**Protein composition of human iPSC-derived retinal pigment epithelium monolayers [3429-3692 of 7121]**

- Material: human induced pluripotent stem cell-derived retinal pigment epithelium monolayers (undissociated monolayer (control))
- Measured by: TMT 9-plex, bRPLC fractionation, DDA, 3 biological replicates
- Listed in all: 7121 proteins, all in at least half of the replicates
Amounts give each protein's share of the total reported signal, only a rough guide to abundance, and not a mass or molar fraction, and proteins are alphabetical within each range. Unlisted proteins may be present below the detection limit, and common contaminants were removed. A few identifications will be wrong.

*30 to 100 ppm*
gene,name
AAGAB,Alpha- and gamma-adaptin-binding protein p34
AAR2,Protein AAR2 homolog
ABHD16A,Phosphatidylserine lipase ABHD16A
ADCK1,AarF domain-containing protein kinase 1
ADGRL3,Adhesion G protein-coupled receptor L3
AGO3,Protein argonaute-3
AKAP8L,A-kinase anchor protein 8-like
AKT1,RAC-alpha serine/threonine-protein kinase
ALKBH5,RNA demethylase ALKBH5
ANKHD1,Ankyrin repeat and KH domain-containing protein 1
ANP32E,Acidic leucine-rich nuclear phosphoprotein 32 family member E
ARFRP1,ADP-ribosylation factor-related protein 1
ARHGEF40,Rho guanine nucleotide exchange factor 40
ARID1B,AT-rich interactive domain-containing protein 1B
ARMCX3,Armadillo repeat-containing X-linked protein 3
ATF2,Cyclic AMP-dependent transcription factor ATF-2
ATP13A3,Polyamine-transporting ATPase 13A3
ATP2B1,Plasma membrane calcium-transporting ATPase 1
ATP5MF,"ATP synthase F(0) complex subunit f, mitochondrial"
ATP9A,Probable phospholipid-transporting ATPase IIA
ATXN2,Ataxin-2
BLTP3B,Bridge-like lipid transfer protein family member 3B
BOLA2,BolA-like protein 2
BRD4,Bromodomain-containing protein 4
C1orf198,Uncharacterized protein C1orf198
CADM4,Cell adhesion molecule 4
CAPG,Macrophage-capping protein
CASP3,Caspase-3
CD2BP2,CD2 antigen cytoplasmic tail-binding protein 2
CDK1,Cyclin-dependent kinase 1
CDK18,Cyclin-dependent kinase 18
CELSR2,Cadherin EGF LAG seven-pass G-type receptor 2
CEP290,Centrosomal protein of 290 kDa
CFAP36,Cilia- and flagella-associated protein 36
CHD2,Chromodomain-helicase-DNA-binding protein 2
CHMP1A,Charged multivesicular body protein 1a
CLN3,Battenin
CLNS1A,Methylosome subunit pICln
CNOT9,CCR4-NOT transcription complex subunit 9
COASY,Bifunctional coenzyme A synthase
COG7,Conserved oligomeric Golgi complex subunit 7
COMMD5,COMM domain-containing protein 5
COMMD6,COMM domain-containing protein 6
COPS8,COP9 signalosome complex subunit 8
COX17,Cytochrome c oxidase copper chaperone
CPE,Carboxypeptidase E
CPSF2,Cleavage and polyadenylation specificity factor subunit 2
CPSF4,Cleavage and polyadenylation specificity factor subunit 4
CRB2,Protein crumbs homolog 2
CRIP2,Cysteine-rich protein 2
CSRP2,Cysteine and glycine-rich protein 2
CWC15,Spliceosome-associated protein CWC15 homolog
CWF19L1,CWF19-like protein 1
CYBC1,Cytochrome b-245 chaperone 1
CYCS,Cytochrome c
DCAF7,DDB1- and CUL4-associated factor 7
DDHD2,Triacylglycerol hydrolase DDHD2
DDRGK1,DDRGK domain-containing protein 1
DDX10,Probable ATP-dependent RNA helicase DDX10
DNPH1,5-hydroxymethyl-dUMP N-hydrolase
DPF2,Zinc finger protein ubi-d4
DTX3L,E3 ubiquitin-protein ligase DTX3L
DVL2,Segment polarity protein dishevelled homolog DVL-2
EFR3A,Protein EFR3 homolog A
EI24,Etoposide-induced protein 2.4 homolog
EIF2AK4,eIF-2-alpha kinase GCN2
ELOC,Elongin-C
EMC10,ER membrane protein complex subunit 10
EMC3,ER membrane protein complex subunit 3
EMILIN3,EMILIN-3
EPHA2,Ephrin type-A receptor 2
ERCC4,DNA repair endonuclease XPF
EXD2,Exonuclease 3'-5' domain-containing protein 2
FAF1,FAS-associated factor 1
FAM169A,Soluble lamin-associated protein of 75 kDa
FAM210A,Protein FAM210A
FASTKD5,"FAST kinase domain-containing protein 5, mitochondrial"
FBLL1,RNA 2'-O-methyltransferase FBLL1
FLCN,Folliculin
FN3KRP,Ketosamine-3-kinase
FNBP1,Formin-binding protein 1
FRMD5,FERM domain-containing protein 5
GADD45GIP1,Large ribosomal subunit protein mL64
GCAT,"2-amino-3-ketobutyrate coenzyme A ligase, mitochondrial"
GGA1,ADP-ribosylation factor-binding protein GGA1
GLT8D1,Glycosyltransferase 8 domain-containing protein 1
GMDS,"GDP-mannose 4,6 dehydratase"
GNE,Bifunctional UDP-N-acetylglucosamine 2-epimerase/N-acetylmannosamine kinase
GOLGA1,Golgin subfamily A member 1
GORAB,RAB6-interacting golgin
GPR143,G-protein coupled receptor 143
GPRC5C,G-protein coupled receptor family C group 5 member C
GTF2B,Transcription initiation factor IIB
GTF3C4,General transcription factor 3C polypeptide 4
HDAC6,Protein deacetylase HDAC6
HDDC2,5'-deoxynucleotidase HDDC2
HSCB,Iron-sulfur cluster co-chaperone protein HscB
HSD17B14,L-fucose dehydrogenase
HSPA6,Heat shock 70 kDa protein 6
HTRA2,"Serine protease HTRA2, mitochondrial"
IBA57,"Iron-sulfur cluster assembly factor IBA57, mitochondrial"
IDH3G,"Isocitrate dehydrogenase [NAD] subunit gamma, mitochondrial"
IFI16,Gamma-interferon-inducible protein 16
ITFG1,T-cell immunomodulatory protein
ITPR3,"Inositol 1,4,5-trisphosphate-gated calcium channel ITPR3"
ITSN2,Intersectin-2
KANK2,KN motif and ankyrin repeat domain-containing protein 2
KIAA1671,Uncharacterized protein KIAA1671
KIDINS220,Kinase D-interacting substrate of 220 kDa
KRR1,KRR1 small subunit processome component homolog
LARP4,La-related protein 4
LEO1,RNA polymerase-associated protein LEO1
LEPROTL1,Leptin receptor overlapping transcript-like 1
LGALSL,Galectin-related protein
LOXL1,Lysyl oxidase homolog 1
LSM12,Protein LSM12
LSM14B,Protein LSM14 homolog B
LSM4,U6 snRNA-associated Sm-like protein LSm4
LTBP3,Latent-transforming growth factor beta-binding protein 3
LYPLAL1,Lysophospholipase-like protein 1
MAPK14,Mitogen-activated protein kinase 14
MAPK7,Mitogen-activated protein kinase 7
MARCHF5,E3 ubiquitin-protein ligase MARCHF5
MB,Myoglobin
MBD1,Methyl-CpG-binding domain protein 1
MBNL1,Muscleblind-like protein 1
MCM5,DNA replication licensing factor MCM5
METTL13,eEF1A lysine and N-terminal methyltransferase
METTL9,Protein-L-histidine N-pros-methyltransferase
MFF,Mitochondrial fission factor
MINDY1,Ubiquitin carboxyl-terminal hydrolase MINDY-1
MINPP1,Multiple inositol polyphosphate phosphatase 1
MOB1A/MOB1B,MOB kinase activator 1A
MRC2,C-type mannose receptor 2
MRPL22,Large ribosomal subunit protein uL22m
MRPL49,Large ribosomal subunit protein mL49
MRPL50,Large ribosomal subunit protein mL50
MRPL54,Large ribosomal subunit protein mL54
MRPS10,Small ribosomal subunit protein uS10m
MRPS18A,Large ribosomal subunit protein mL66
MRPS30,Large ribosomal subunit protein mL65
MRPS34,Small ribosomal subunit protein mS34
MRPS35,Small ribosomal subunit protein mS35
MRTO4,mRNA turnover protein 4 homolog
MSH3,DNA mismatch repair protein Msh3
MTCL1,Microtubule cross-linking factor 1
MTHFR,Methylenetetrahydrofolate reductase (NADPH)
MTRES1,Mitochondrial transcription rescue factor 1
NCDN,Neurochondrin
NDUFA7,NADH dehydrogenase [ubiquinone] 1 alpha subcomplex subunit 7
NDUFAF3,NADH dehydrogenase [ubiquinone] 1 alpha subcomplex assembly factor 3
NEDD8,Ubiquitin-like protein NEDD8
NELFA,Negative elongation factor A
NELFCD,Negative elongation factor C/D
NFXL1,NF-X1-type zinc finger protein NFXL1
NISCH,Nischarin
NMT2,Glycylpeptide N-tetradecanoyltransferase 2
NOC3L,Nucleolar complex protein 3 homolog
NOL11,Nucleolar protein 11
NOP14,Nucleolar protein 14
NUDT3,Diphosphoinositol polyphosphate phosphohydrolase 1
NUDT4,Diphosphoinositol polyphosphate phosphohydrolase 2
OSBP2,Oxysterol-binding protein 2
OXSM,"3-oxoacyl-[acyl-carrier-protein] synthase, mitochondrial"
PACSIN3,Protein kinase C and casein kinase substrate in neurons protein 3
PARS2,"Probable proline--tRNA ligase, mitochondrial"
PCBD1,Pterin-4-alpha-carbinolamine dehydratase
PDK2,"[Pyruvate dehydrogenase (acetyl-transferring)] kinase isozyme 2, mitochondrial"
PGM2L1,"Glucose 1,6-bisphosphate synthase"
PHLDB1,Pleckstrin homology-like domain family B member 1
PHYHIPL,Phytanoyl-CoA hydroxylase-interacting protein-like
PIK3R2,Phosphatidylinositol 3-kinase regulatory subunit beta
PKD2,Polycystin-2
PLCE1,"1-phosphatidylinositol 4,5-bisphosphate phosphodiesterase epsilon-1"
PLEKHA6,Pleckstrin homology domain-containing family A member 6
PMVK,Phosphomevalonate kinase
PNKP,Bifunctional polynucleotide phosphatase/kinase
POLA1,DNA polymerase alpha catalytic subunit
POLR1B,DNA-directed RNA polymerase I subunit RPA2
POLR2J3/POLR2J2/POLR2J,DNA-directed RNA polymerase II subunit RPB11-b2
PPIL4,Peptidyl-prolyl cis-trans isomerase-like 4
PPP1R12B,Protein phosphatase 1 regulatory subunit 12B
PRAF2,PRA1 family protein 2
PRMT2,Protein arginine N-methyltransferase 2
PRPSAP2,Phosphoribosyl pyrophosphate synthase-associated protein 2
PRRC2B,Protein PRRC2B
PRUNE1,Exopolyphosphatase PRUNE1
PSD3,PH and SEC7 domain-containing protein 3
PSMD9,26S proteasome non-ATPase regulatory subunit 9
PTPN12,Tyrosine-protein phosphatase non-receptor type 12
PTPRK,Receptor-type tyrosine-protein phosphatase kappa
PWP2,Periodic tryptophan protein 2 homolog
QTRT2,Queuine tRNA-ribosyltransferase accessory subunit 2
RALGAPA1,Ral GTPase-activating protein subunit alpha-1
RALGAPA2,Ral GTPase-activating protein subunit alpha-2
RALGAPB,Ral GTPase-activating protein subunit beta
RCC1L,RCC1-like G exchanging factor-like protein
RECQL5,ATP-dependent DNA helicase Q5
RICTOR,Rapamycin-insensitive companion of mTOR
RILPL1,RILP-like protein 1
RINT1,RAD50-interacting protein 1
RIPK1,Receptor-interacting serine/threonine-protein kinase 1
RNASEH2A,Ribonuclease H2 subunit A
RNF114,E3 ubiquitin-protein ligase RNF114
RPF2,Ribosome production factor 2 homolog
RPL36,Large ribosomal subunit protein eL36
RPRD2,Regulation of nuclear pre-mRNA domain-containing protein 2
RRP8,Ribosomal RNA-processing protein 8
S100A16,Protein S100-A16
SASH1,SAM and SH3 domain-containing protein 1
SCAI,Protein SCAI
SCAMP2,Secretory carrier-associated membrane protein 2
SCARB1,Scavenger receptor class B member 1
SETD7,Histone-lysine N-methyltransferase SETD7
SGCB,Beta-sarcoglycan
SLC19A1,Reduced folate transporter
SLC38A3,Sodium-coupled neutral amino acid transporter 3
SMAD4,Mothers against decapentaplegic homolog 4
SMPD4,Sphingomyelin phosphodiesterase 4
SNTA1,Alpha-1-syntrophin
SNU13,NHP2-like protein 1
SPPL2A,Signal peptide peptidase-like 2A
SRRM1,Serine/arginine repetitive matrix protein 1
STUB1,E3 ubiquitin-protein ligase CHIP
SUGP1,SURP and G-patch domain-containing protein 1
SURF6,Surfeit locus protein 6
SYNGR1,Synaptogyrin-1
SYNJ2BP,Synaptojanin-2-binding protein
SYNRG,Synergin gamma
TBL3,Transducin beta-like protein 3
TCF25,Ribosome quality control complex subunit TCF25
TIMM23/TIMM23B,Mitochondrial import inner membrane translocase subunit Tim23
TM7SF2,Delta(14)-sterol reductase TM7SF2
TMCO1,Calcium load-activated calcium channel
TMEM126A,Transmembrane protein 126A
TMEM164,Transmembrane protein 164
TMEM38B,Trimeric intracellular cation channel type B
TMOD1,Tropomodulin-1
TMX4,Thioredoxin-related transmembrane protein 4
TOR1AIP2,Torsin-1A-interacting protein 2
TOR1B,Torsin-1B
TPRKB,EKC/KEOPS complex subunit TPRKB
TRAM1,Translocating chain-associated membrane protein 1
TRIP10,Cdc42-interacting protein 4
TRIR,Telomerase RNA component interacting RNase
TRMT1L,tRNA (guanine(27)-N(2))-dimethyltransferase
TSC22D1,TSC22 domain family protein 1
TSC22D4,TSC22 domain family protein 4
TSPAN8,Tetraspanin-8
TXNL4A,Thioredoxin-like protein 4A
UNK,RING finger protein unkempt homolog
UTP4,U3 small nucleolar RNA-associated protein 4 homolog
VPS36,Vacuolar protein-sorting-associated protein 36
VPS45,Vacuolar protein sorting-associated protein 45
WDR33,pre-mRNA 3' end processing protein WDR33
WDR46,WD repeat-containing protein 46
WDR59,GATOR2 complex protein WDR59
XRCC1,DNA repair protein XRCC1
YIPF3,Protein YIPF3
YTHDF3,YTH domain-containing family protein 3
ZC3H4,Zinc finger CCCH domain-containing protein 4
ZFYVE21,Zinc finger FYVE domain-containing protein 21
ZMYM4,Zinc finger MYM-type protein 4
ZNF687,Zinc finger protein 687